COMMD9 – COMM domain-containing protein 9, Homo sapiens (entries 1 to 283 of 567)

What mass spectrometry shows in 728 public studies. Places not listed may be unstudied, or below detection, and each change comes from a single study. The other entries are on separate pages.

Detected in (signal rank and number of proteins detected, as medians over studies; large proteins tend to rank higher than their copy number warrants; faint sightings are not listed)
  MEG-01 cells  no. 100 of 7400 (1 study)
  hepatic progenitor cells  no. 790 of 3400 (1 study)
  hepatocyte-like cells  no. 800 of 3300 (1 study)
  blastocyst  no. 1200 of 5800 (1 study)
  VL-17A cells  no. 1200 of 6100 (1 study)
  intestinal epithelial cell monolayers  no. 1200 of 5500 (1 study)
  adrenal medulla  no. 820 of 2400 (1 study)
  leukemic stem/progenitor cells  no. 1600 of 7800 (1 study)
  microglia  no. 1500 of 7200 (1 study)
  QBI-293 cells  no. 1500 of 7000 (1 study)
  peripheral blood AML blasts  no. 1400 of 5500 (1 study)
  synovial fibroblasts  no. 1500 of 6000 (1 study)
  jejunal mucosa  no. 1500 of 6400 (1 study)
  OCI-Ly1 cells  no. 1700 of 7900 (1 study)
  IMR-90 cells  no. 1700 of 7500 (1 study)
  peripheral blood leukemia cells  no. 1500 of 5600 (3 studies, 1400 to 1500)
  JJN-3 cells  no. 1800 of 8400 (1 study)
  SK-MEL-28 cells  no. 2100 of 11000 (1 study)
  mobilized peripheral blood CD34+ cells  no. 1800 of 8300 (1 study)
  OCI cells  no. 1100 of 2900 (1 study)
  bone marrow mesenchymal stromal cells  no. 1600 of 5800 (1 study)
  right atrial appendage  no. 1300 of 3900 (1 study)
  lentoid bodies  no. 2000 of 8700 (1 study)
  WaGa cells (Homo sapiens with Merkel cell polyomavirus)  no. 1400 of 4200 (1 study)
  cultured adipocytes  no. 1600 of 6000 (1 study)
  organotypic epidermis  no. 1800 of 6700 (1 study)
  pancreatic cancer cell lines  no. 1300 of 3500 (1 study)
  sputum  no. 1100 of 2600 (1 study)
  pancreatic islets  no. 1900 of 6900 (1 study)
  semen  no. 970 of 1800 (1 study)
  macrophages  no. 1400 of 3900 (1 study)
  AML blasts  no. 1600 of 5000 (1 study)
  RPE1 cells  no. 1400 of 3800 (2 studies, 1300 to 1600)
  HUVEC-CS cells  no. 1800 of 5900 (1 study)
  HCA2 fibroblasts  no. 1000 of 2000 (1 study)
  heart left ventricle  no. 1900 of 6800 (2 studies, 1600 to 2200)
  SKOV3-IP1 cells  no. 1800 of 6300 (1 study)
  MDA-MB-415 cells  no. 1500 of 4000 (1 study)
  bone marrow leukemic blasts  no. 1100 of 2200 (1 study)
  HCC1937 cells  no. 1500 of 4100 (1 study)
  endothelial colony forming cells  no. 2100 of 8300 (1 study)
  pelvis  no. 1700 of 5400 (1 study)
  AMO-1 cells  no. 1700 of 5300 (1 study)
  A549 cells (Homo sapiens with Influenza B virus)  no. 1700 of 5300 (1 study)
  NCI-H929 cells  no. 2200 of 8500 (1 study)
  COR-L24 cells  no. 2200 of 8500 (1 study)
  monocyte-derived macrophages  no. 1700 of 5000 (6 studies, 1400 to 2700)
  pancreatic stellate cells  no. 1600 of 4200 (1 study)
  jejunal enterocytes  no. 1900 of 6200 (1 study)
  RC-K8 cells  no. 2200 of 7800 (1 study)
  circulating osteoprogenitor cells  no. 1300 of 2900 (1 study)
  PL-21 cells  no. 1900 of 5700 (1 study)
  articular chondrocytes  no. 2100 of 7200 (1 study)
  RCC4 cells  no. 2000 of 6300 (1 study)
  OMM2.5 cells  no. 1500 of 3400 (1 study)
  SW1463 cells  no. 2300 of 8600 (1 study)
  brain  no. 1900 of 5700 (2 studies, 1400 to 2500)
  paraganglioma  no. 1500 of 3500 (1 study)
  OCI-AML5 cells  no. 2000 of 5900 (1 study)
  exocrine pancreas  no. 2100 of 6700 (1 study)
  DLD-1 cells  no. 2400 of 8900 (3 studies, 2300 to 4400)
  MM.1S cells  no. 2000 of 5900 (7 studies, 1800 to 3400)
  HEK293A cells  no. 1700 of 4400 (1 study)
  Mono-Mac-6 cells  no. 2000 of 6000 (1 study)
  teratoma  no. 1500 of 3400 (1 study)
  cardiac endothelial cells  no. 2400 of 8400 (1 study)
  podocytes  no. 1300 of 2400 (1 study)
  neutrophils  no. 1400 of 3000 (4 studies, 980 to 1900)
  CD3+ T cells  no. 1500 of 3100 (1 study)
  granulosa cells  no. 1700 of 4000 (2 studies, 1200 to 2100)
  OCI-AML3 cells  no. 1900 of 5100 (2 studies, 1700 to 2100)
  U-87 MG cells  no. 2300 of 7400 (3 studies, 1100 to 3800)
  kidney cortex  no. 2100 of 6200 (1 study)
  skull  no. 1700 of 4200 (2 studies, 1000 to 2500)
  germinal vesicle oocytes  no. 2100 of 6000 (1 study)
  U2OS cells  no. 1900 of 5000 (15 studies, middle half 1700 to 2900)
  kidney endothelial cells  no. 2500 of 8500 (1 study)
  2-cell embryo  no. 2100 of 6100 (1 study)
  vertebra  no. 2100 of 5700 (1 study)
  neural stem cells  no. 2500 of 8400 (2 studies, 1700 to 3300)
  CD34+ bone marrow cells  no. 1800 of 4100 (1 study)
  bone marrow mesenchymal progenitor cells  no. 1600 of 3500 (1 study)
  vertebra bone marrow  no. 2000 of 5400 (1 study)
  SK-OV-3 cells  no. 1600 of 3400 (4 studies, 810 to 1800)
  choroid plexus organoids  no. 2200 of 6300 (1 study)
  Ewing sarcoma cells  no. 2400 of 7300 (1 study)
  OCI-AML2 cells  no. 2000 of 5200 (2 studies, 1900 to 2200)
  HL-60 cells  no. 2100 of 5500 (4 studies, 1300 to 2500)
  SKM-1 cells  no. 2200 of 6000 (1 study)
  lung tumor  no. 2300 of 6600 (3 studies, 1900 to 3400)
  MM6 cells  no. 2200 of 5900 (1 study)
  fibroblasts (Homo sapiens with Murine respirovirus)  no. 2400 of 7300 (1 study)
  SNU-423 cells  no. 2300 of 6600 (1 study)
  HUVEC  no. 2600 of 8500 (3 studies, 2200 to 4900)
  meninges  no. 1600 of 3100 (1 study)
  skeletal muscle myotubes  no. 1700 of 3400 (2 studies, 1300 to 2000)
  SCaBER cells  no. 2100 of 5400 (1 study)
  KGN cells  no. 1800 of 4100 (3 studies, 1400 to 2000)
  CD34+ hematopoietic stem/progenitor cells  no. 2400 of 7000 (1 study)
  HFFF-TERT fibroblasts (Homo sapiens with human cytomegalovirus)  no. 2200 of 5800 (1 study)
  substantia nigra  no. 2100 of 5200 (1 study)
  HK-2 cells  no. 2000 of 4600 (2 studies, 1800 to 2100)
  iPSC-derived microglia  no. 2000 of 4800 (4 studies, 980 to 4100)
  1321N1 cells  no. 3000 of 11000 (1 study)
  lung endothelial cells  no. 2700 of 8500 (1 study)
  PeTa cells  no. 1800 of 3700 (1 study)
  HMC3 cells  no. 2600 of 8100 (2 studies)
  MRC-5 cells  no. 2000 of 4700 (2 studies, 940 to 3100)
  blood outgrowth endothelial cells  no. 2700 of 8300 (1 study)
  mesenchymal stem cells  no. 2200 of 5400 (2 studies, 1900 to 2400)
  jejunal enteroids  no. 2400 of 6700 (1 study)
  aortic endothelial cells  no. 2300 of 6100 (2 studies, 1900 to 2700)
  skin fibroblasts  no. 1900 of 4100 (6 studies, 1000 to 3300)
  Hep3B2.1-7 cells  no. 2400 of 6600 (1 study)
  brain endothelial cells  no. 2700 of 8500 (1 study)
  LM3 cells  no. 2100 of 5300 (1 study)
  mature monocyte-derived dendritic cells  no. 1800 of 3800 (1 study)
  MOLM-13 cells  no. 2300 of 5800 (3 studies, 1400 to 2800)
  SIG-M5 cells  no. 2300 of 5800 (1 study)
  LS1034 cells  no. 2700 of 7900 (1 study)
  Huh7 xenograft tumor (Homo sapiens with Mus musculus)  no. 2000 of 4400 (1 study)
  skin-derived mast cells  no. 1900 of 4100 (1 study)
  HCCLM3 cells  no. 2300 of 5800 (1 study)
  PLB-985 cells  no. 2300 of 5900 (1 study)
  TT cells  no. 2700 of 8100 (1 study)
  olfactory bulb  no. 1600 of 2700 (1 study)
  monocyte-derived mature dendritic cells  no. 1900 of 3900 (1 study)
  memory T cells  no. 2300 of 5500 (1 study)
  GAMG cells  no. 2600 of 7000 (2 studies, 940 to 4200)
  A549 cells (Homo sapiens with Simian adenovirus Y25 with Severe acute respiratory syndrome coronavirus 2)  no. 2400 of 6400 (1 study)
  NB4 cells  no. 2100 of 4900 (2 studies, 1400 to 2900)
  skin organoid epidermis  no. 2600 of 7100 (1 study)
  MKL-1 cells (Homo sapiens with Merkel cell polyomavirus)  no. 1900 of 3900 (1 study)
  hTERT RPE-1 cells  no. 2600 of 7100 (3 studies, 1800 to 3000)
  SK-BR-3 cells  no. 2100 of 4500 (2 studies, 1400 to 2700)
  Flp-In 293 cells  no. 2700 of 7700 (1 study)
  liver endothelial cells  no. 2800 of 8400 (1 study)
  enteroids  no. 2500 of 6300 (1 study)
  A1847 cells  no. 2100 of 4400 (1 study)
  glioblastoma cells  no. 2600 of 6800 (4 studies, 1800 to 3000)
  A549-ACE2 cells (Homo sapiens with Severe acute respiratory syndrome-related coronavirus)  no. 2400 of 5700 (1 study)
  SaOS-2 cells  no. 2300 of 5400 (2 studies, 2200 to 2400)
  monocyte-derived mature dendritic cells (Homo sapiens with Human alphaherpesvirus 2)  no. 2000 of 3900 (1 study)
  kidney organoids  no. 1900 of 3500 (1 study)
  EOL-1 cells  no. 2400 of 5900 (1 study)
  HEK293T cells (Homo sapiens with Severe acute respiratory syndrome coronavirus 2)  no. 2300 of 5200 (1 study)
  monocyte-derived mature dendritic cells (Homo sapiens with Human alphaherpesvirus 1)  no. 2000 of 3900 (1 study)
  iPSC-derived midbrain dopaminergic neurons  no. 2600 of 6800 (2 studies, 2100 to 3100)
  blood platelets  no. 2000 of 4100 (1 study)
  liver sinusoidal endothelial cells  no. 2600 of 6800 (1 study)
  kidney tubulointerstitium  no. 2600 of 6800 (1 study)
  high-grade glioma  no. 2200 of 4600 (1 study)
  ovarian tumor  no. 2700 of 7300 (3 studies, 300 to 2700)
  BLM cells  no. 2800 of 7700 (1 study)
  Ramos cells  no. 2400 of 5500 (4 studies, 1500 to 4000)
  hepatic stellate cells  no. 2600 of 6400 (1 study)
  EA.hy926 cells  no. 2900 of 7900 (2 studies)
  prostate tumor orthograft (Homo sapiens with Mus musculus)  no. 1700 of 2700 (1 study)
  T24 cells  no. 2900 of 7700 (2 studies, 2700 to 3000)
  HMEC-1 cells  no. 1900 of 3300 (1 study)
  foreskin fibroblasts  no. 1800 of 3000 (3 studies, 1300 to 3100)
  Kasumi-1 cells  no. 2200 of 4500 (3 studies, 2100 to 2500)
  myotubes  no. 2300 of 4800 (1 study)
  HFF-1 cells  no. 2200 of 4700 (4 studies, 2100 to 4800)
  renal proximal tubular epithelial cells (Homo sapiens with BK polyomavirus)  no. 2800 of 7500 (1 study)
  NCI-H1650 cells  no. 1900 of 3300 (1 study)
  conventional CD4+ T cells  no. 1800 of 3000 (1 study)
  U937 cells  no. 2500 of 5800 (5 studies, 1900 to 4400)
  low-grade serous ovarian carcinoma cell lines  no. 2400 of 5500 (1 study)
  brown adipocytes  no. 1800 of 3100 (1 study)
  H4 cells  no. 2400 of 5100 (1 study)
  left atrium  no. 2400 of 5300 (1 study)
  A549-ACE2 cells (Homo sapiens with Severe acute respiratory syndrome coronavirus 2)  no. 2500 of 5400 (2 studies, 2300 to 2600)
  renal proximal tubular epithelial cells  no. 2900 of 7500 (1 study)
  cervical squamous cell carcinoma cells  no. 2700 of 6300 (1 study)
  JeKo-1 cells  no. 2500 of 5500 (1 study)
  esophageal epithelium  no. 1700 of 2500 (1 study)
  left ventricle  no. 2400 of 5000 (5 studies, 1800 to 4200)
  bronchial epithelial cells (Homo sapiens with Severe acute respiratory syndrome-related coronavirus)  no. 2500 of 5400 (1 study)
  kidney  no. 2000 of 3600 (6 studies, 1500 to 3000)
  monocytes  no. 1800 of 3000 (3 studies, 1600 to 1900)
  mature monocyte-derived dendritic cells (Homo sapiens with human herpesvirus 1)  no. 2100 of 3800 (1 study)
  regulatory T cells  no. 1900 of 3100 (1 study)
  skin mast cells  no. 1800 of 2900 (1 study)
  mesangial cells  no. 2800 of 6800 (1 study)
  SET-2 cells  no. 2600 of 5900 (1 study)
  adipocytes  no. 1900 of 3000 (1 study)
  A549-ACE2 cells  no. 2500 of 5400 (2 studies, 2500 to 2600)
  T47D cells  no. 2100 of 3800 (7 studies, 660 to 4700)
  HEK293T cells  no. 2700 of 6300 (28 studies, middle half 2300 to 3500)
  THP-1 macrophages (Homo sapiens with Vaccinia virus)  no. 2900 of 7200 (1 study)
  melanoma  no. 3000 of 7300 (3 studies, 2400 to 4300)
  PC-3 cells  no. 2800 of 6600 (8 studies, middle half 2600 to 3500)
  A673 cells  no. 2700 of 5900 (2 studies, 2500 to 2800)
  SEM cells  no. 3100 of 8100 (1 study)
  kidney tubular epithelial cells  no. 3300 of 9200 (1 study)
  iPSC-derived neuronal cells  no. 3000 of 7600 (1 study)
  ChiPS4 cells  no. 2200 of 3900 (1 study)
  medulloblastoma  no. 3000 of 7700 (2 studies, 2900 to 3200)
  colorectal cancer organoids  no. 2700 of 6200 (3 studies, 1800 to 3400)
  pancreatic duct-like organoids  no. 2500 of 5200 (2 studies, 2000 to 3000)
  iPSC-derived cardiomyocytes  no. 2800 of 6400 (4 studies, 2200 to 4900)
  MO3.13 cells  no. 2000 of 3200 (1 study)
  coronary artery endothelial cells  no. 2400 of 4800 (2 studies, 2300 to 2500)
  SD-1 cells  no. 2600 of 5700 (1 study)
  HBEC3-KT cells  no. 2400 of 4600 (1 study)
  bronchial epithelial cells  no. 2600 of 5500 (1 study)
  A549 cells (Homo sapiens with Severe acute respiratory syndrome coronavirus 2)  no. 2600 of 5500 (2 studies, 1700 to 3500)
  low-density neutrophils  no. 2000 of 3200 (1 study)
  thyroid gland  no. 2300 of 4100 (2 studies, 1900 to 2600)
  medulloblastoma tumor  no. 3200 of 8300 (1 study)
  Jurkat cells  no. 2800 of 6500 (15 studies, middle half 1700 to 3800)
  fibroblasts (Homo sapiens with human cytomegalovirus)  no. 2900 of 6600 (1 study)
  iPSC-derived macrophages  no. 3000 of 7200 (2 studies, 2800 to 3200)
  mature monocyte-derived dendritic cells (Homo sapiens with human herpesvirus 2)  no. 2200 of 3800 (1 study)
  ECRF24 cells  no. 2000 of 3300 (1 study)
  ME-1 cells  no. 2700 of 5800 (1 study)
  A-498 cells  no. 3100 of 7400 (1 study)
  H1975 cells  no. 2000 of 3000 (1 study)
  HFFF-TERT fibroblasts  no. 3000 of 6900 (2 studies, 2700 to 3200)
  NCI-H1975 cells  no. 3200 of 7900 (1 study)
  peripheral blood mononuclear cells  no. 2700 of 5900 (3 studies, 2000 to 3800)
  Tig120 fibroblasts  no. 2100 of 3500 (1 study)
  adipose tissue mast cells  no. 1900 of 3000 (1 study)
  pancreatic tumor  no. 3200 of 8200 (2 studies, 3200 to 3300)
  A549-hACE2 cells  no. 2900 of 6700 (1 study)
  KG-1 cells  no. 2800 of 6000 (1 study)
  RKO cells  no. 2900 of 6500 (4 studies, 1900 to 3900)
  monocytes (Homo sapiens with Zika virus)  no. 1900 of 2800 (1 study)
  dermal fibroblasts  no. 2600 of 5300 (8 studies, middle half 2000 to 3200)
  dental pulp stem cells  no. 2400 of 4400 (1 study)
  bone marrow stromal stem cells  no. 2200 of 3700 (1 study)
  pancreatic cancer cells  no. 3000 of 7000 (2 studies, 2200 to 3800)
  ML-2 cells  no. 2800 of 5800 (1 study)
  PNT1A cells  no. 2600 of 5300 (1 study)
  bronchial epithelial cells (Homo sapiens with Severe acute respiratory syndrome coronavirus 2)  no. 2600 of 5400 (1 study)
  epidermis of skin equivalent  no. 2200 of 3700 (1 study)
  HFFF-TERT fibroblasts (Homo sapiens with Human betaherpesvirus 5)  no. 3000 of 7000 (2 studies, 2700 to 3400)
  cancer-associated fibroblasts  no. 3000 of 6700 (2 studies, 2700 to 3300)
  LS180 cells  no. 3800 of 11000 (1 study)
  femoral artery  no. 2200 of 3600 (1 study)
  SK-MEL-147 cells  no. 3200 of 8000 (1 study)
  WPMY-1 cells  no. 2000 of 3100 (1 study)
  urinary bladder  no. 2500 of 4600 (1 study)
  HFF-1 cells (Homo sapiens with Monkeypox virus)  no. 2000 of 3000 (1 study)
  keratinocytes  no. 2400 of 4200 (1 study)
  acute myeloid leukemia cells  no. 2400 of 4300 (1 study)
  RS4;11 cells  no. 2800 of 5800 (1 study)
  skeletal muscle fibers  no. 2100 of 3200 (1 study)
  stem cell-derived islets  no. 2500 of 4700 (1 study)
  N/TERT keratinocytes  no. 2500 of 4700 (1 study)
  A549 cells  no. 3000 of 6700 (20 studies, middle half 2400 to 3600)
  THP-1 cells  no. 2600 of 4800 (10 studies, middle half 2200 to 3100)
  transplanted colon organoids  no. 3000 of 6700 (1 study)
  mitral valve  no. 2000 of 3000 (1 study)
  myoblasts  no. 2100 of 3400 (1 study)
  kidney tubules  no. 2600 of 5000 (1 study)
  pheochromocytoma cells  no. 2200 of 3600 (1 study)
  bile duct  no. 2500 of 4600 (1 study)
  right atrium  no. 2700 of 5200 (2 studies, 2500 to 2900)
  lung  no. 2800 of 5800 (5 studies, 1800 to 4000)
  colon  no. 2500 of 4600 (4 studies, 2200 to 3800)
  KG-1a cells  no. 2900 of 6000 (1 study)
  HFFF2 cells (Homo sapiens with Human betaherpesvirus 5)  no. 3100 of 6800 (1 study)
  adipose-derived stem cells  no. 2100 of 3100 (1 study)
  HFFF2 cells  no. 3000 of 6700 (1 study)
  colon goblet cells  no. 3100 of 6800 (1 study)
  A549-hACE2 cells (Homo sapiens with Severe acute respiratory syndrome coronavirus 2)  no. 3100 of 6700 (1 study)
  HFF-1 cells (Homo sapiens with Human betaherpesvirus 5)  no. 2700 of 5100 (1 study)
  cortical organoids  no. 2600 of 4900 (1 study)
  SW480 cells  no. 3400 of 8200 (4 studies, 1400 to 4600)
  meibomian gland carcinoma cells  no. 2300 of 3800 (1 study)
  lymphoma cell lines  no. 3600 of 9100 (1 study)
  MCF-7 cells  no. 2900 of 5900 (17 studies, middle half 1400 to 3900)
  pelvis bone marrow  no. 2800 of 5500 (1 study)
  HFFF-TERT fibroblasts (Homo sapiens with Vaccinia virus)  no. 3100 of 6900 (2 studies, 2900 to 3300)
  Ewing sarcoma xenograft tumors (Homo sapiens with Mus musculus)  no. 2800 of 5600 (1 study)
  white matter  no. 2700 of 5200 (2 studies, 1900 to 3500)
  skin  no. 2500 of 4500 (4 studies, 1700 to 3500)
  HT-1080 cells  no. 3100 of 6600 (4 studies, 2200 to 4300)
  hepatocytes  no. 2300 of 3800 (4 studies, 2100 to 2700)
  RPTEC/TERT1 cells  no. 2400 of 4000 (1 study)
  UT-7 cells  no. 2900 of 5900 (1 study)